## Large ribosomal subunit protein uL2 (rplB) in Vibrio parahaemolyticus [Q87T10]

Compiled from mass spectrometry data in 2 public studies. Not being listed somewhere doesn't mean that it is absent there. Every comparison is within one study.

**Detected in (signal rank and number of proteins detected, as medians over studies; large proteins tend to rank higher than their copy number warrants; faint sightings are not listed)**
  biofilm  rank 14 of 1600 (1 study)
  cultured cells  rank 28 of 2200 (1 study)

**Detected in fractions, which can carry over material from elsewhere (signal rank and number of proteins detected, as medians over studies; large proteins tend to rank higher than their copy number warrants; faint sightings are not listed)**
  cultured cells, culture medium  rank 220 of 790 (1 study)

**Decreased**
  culture medium of Vibrio parahaemolyticus RIMD 2210633 Δhcp1 expressing TfoX, grown in LB with arabinose | Δhcp2 (inactive T6SS2) vs hcp2 intact, both Δhcp1 | 3.1x (n=3)